Proteins captured from human HEK293T cell lysate by an E6AP–ubiquitin photo-crosslinking bait compared with a ubiquitin-only bait

E6AP (UBE3A) is the founding HECT-type E3 ubiquitin ligase, linked to HPV-associated cervical cancer and neurodevelopmental disorders. A catalytic-site mutant (C820K) was loaded with a diazirine-modified ubiquitin through the ubiquitination cascade, immobilised on Strep-Tactin beads, incubated with HEK293T lysate and crosslinked with 365 nm UV light. The control is the same diazirine ubiquitin bait without E6AP, also irradiated, which separates proteins that depend on E6AP from those that bind or crosslink to ubiquitin alone.

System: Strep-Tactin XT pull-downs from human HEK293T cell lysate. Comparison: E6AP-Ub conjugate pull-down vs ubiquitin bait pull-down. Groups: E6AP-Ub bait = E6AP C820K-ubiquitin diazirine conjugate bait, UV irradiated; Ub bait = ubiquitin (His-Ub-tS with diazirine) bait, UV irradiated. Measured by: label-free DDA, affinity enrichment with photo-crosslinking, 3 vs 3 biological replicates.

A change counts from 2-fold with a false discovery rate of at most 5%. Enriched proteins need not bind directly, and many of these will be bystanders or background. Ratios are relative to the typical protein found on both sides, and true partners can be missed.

Of 465 proteins tested, 160 were enriched.

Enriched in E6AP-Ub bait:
Gene	Factor	Replicates agreeing
WRNIP1	190-fold	3/3
PRKDC	130-fold	3/3
SLC25A5	51-fold	3/3
SRRM2	44-fold	3/3
ATAD3A	36-fold	3/3
PSMD1	32-fold	3/3
TRIM28	31-fold	3/3
PHGDH	28-fold	3/3
PSMC4	27-fold	3/3
SLC25A6	26-fold	3/3
SLC25A3	26-fold	3/3
XPO1	23-fold	3/3
CAD	18-fold	3/3
TUFM	18-fold	3/3
TIMM50	17-fold	3/3
TCP1	17-fold	3/3
PSMC5	16-fold	3/3
SLC25A11	15-fold	3/3
PSMD4	15-fold	3/3
SFXN1	13-fold	3/3
PRPF38A	13-fold	3/3
PSMD7	12-fold	3/3
RPN1	12-fold	3/3
PSMC2	11-fold	3/3
ATP1A1	10-fold	3/3
TMEM33	10-fold	3/3
EEF1A1/EEF1A1P5	10-fold	3/3
ARF4	9.7-fold	3/3
SSR4	8.7-fold	3/3
IRS4	7.5-fold	3/3
UQCRC2	7.3-fold	3/3
RPS3	7.1-fold	3/3
DNAJA2	6.9-fold	3/3
UCK2	6.7-fold	3/3
TUBB	6.5-fold	3/3
TUBB4B	6.2-fold	3/3
TUBA1B/TUBA4A	6-fold	3/3
DNAJA1	6-fold	3/3
ATP5F1C	5.9-fold	3/3
CCT3	5.6-fold	3/3
PSMC1	5.4-fold	3/3
BCLAF1	5.4-fold	3/3
ATP5F1A	5.3-fold	3/3
PSMC6	5.2-fold	3/3
CDK1	5.2-fold	3/3
NDUFS3	5.2-fold	3/3
SRRM1	5.1-fold	3/3
PSMD13	5-fold	3/3
SSBP1	5-fold	3/3
OAT	5-fold	3/3
RACK1	4.7-fold	3/3
TUBB2A/TUBB2B	4.6-fold	3/3
SNRNP200	4.4-fold	3/3
NDUFB10	4.4-fold	3/3
SSR1	4.3-fold	3/3
RPL23	4.2-fold	3/3
SLC3A2	3.7-fold	3/3
MFAP1	3.4-fold	3/3
RPS16	3.3-fold	3/3
RPS5	3.3-fold	3/3
PHB2	3.3-fold	3/3
PRPF8	3.2-fold	3/3
RPS27	3.2-fold	3/3
RBM22	3.1-fold	3/3
DDB1	3.1-fold	3/3
BZW1	3.1-fold	3/3
SMU1	3.1-fold	3/3
RPL38	3.1-fold	3/3
MAT2A	3-fold	3/3
RFC5	3-fold	3/3
RUVBL2	3-fold	3/3
BSG	2.9-fold	3/3
PSMA5	2.7-fold	3/3
RANGAP1	2.7-fold	2/2
DDX3X/DDX3Y	2.7-fold	3/3
PHB1	2.6-fold	3/3
KPNB1	2.6-fold	3/3
CANX	2.5-fold	3/3
PSMB1	2.5-fold	2/2
TMPO	2.5-fold	3/3
FARSA	2.4-fold	3/3
PSMA4	2.4-fold	3/3
DDX21	2.3-fold	3/3
CHCHD3	2.3-fold	2/2
LMNB1	2.3-fold	3/3
ECH1	2.3-fold	3/3
RUVBL1	2.2-fold	3/3
DDX5	2.2-fold	3/3
VDAC2	2.2-fold	3/3
EEF1G	2.1-fold	3/3
UCHL5	2.1-fold	3/3
EIF3E	2.1-fold	3/3
PRRC2C	2.1-fold	3/3
DYNC1H1	2-fold	3/3

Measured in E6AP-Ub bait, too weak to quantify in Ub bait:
Gene name	Replicates detected
TOR1AIP1	3/3
TECR	3/3
CSE1L	3/3
CYC1	3/3
NDUFA4	3/3
TUBA1C	3/3
HACD3	3/3
ATP5MF	3/3
SLC25A1	3/3
PSMD3	3/3
ATP5MK	3/3
TRIP13	3/3
DPM1	3/3
ARL1	3/3
SAMHD1	3/3
HERC2	3/3
ACIN1	3/3
AGK	3/3
TUBB6	3/3
SLC25A10	3/3
STT3A	3/3
DDOST	3/3
ATP2A2	3/3
RPN2	3/3
PSMD12	3/3
HSD17B12	3/3
AIFM1	3/3
NEURL4	3/3
SCD	3/3
NUP93	3/3
SLC25A17	3/3
COQ8A	3/3
DYNC1LI1	3/3
GCN1	3/3
NDUFA8	3/3
EMD	3/3
COPB1	3/3
IDH3B	3/3
NDUFS2	3/3
CCDC47	3/3
COPA	3/3
CLPX	3/3
AUP1	3/3
NT5DC2	3/3
ATP5ME	3/3
CALU	3/3
BAG2	3/3
TFRC	3/3
FASTKD5	3/3
MOGS	3/3
NACC1	3/3
MSH6	3/3
POLR2B	3/3
CDIPT	3/3
ABCF2	3/3
COPB2	3/3
MSH2	3/3
DHCR24	3/3
XPO5	3/3
XPOT	3/3
SEC61A1	3/3
KDELR2/KDELR1/KDELR3	3/3
RARS1	3/3
NOB1	3/3
RCN1	3/3
FBL	3/3

Several 26S proteasome subunits stand out, including PSMD1, PSMC4, PSMC5, PSMD4, PSMD7, PSMC2 and PSMD3, consistent with the known association of E6AP with the proteasome. Many mitochondrial membrane proteins are also enriched, such as ADP/ATP translocases, ATAD3A, TIMM50 and SLC25A11, which may partly reflect nonspecific binding to the larger bait.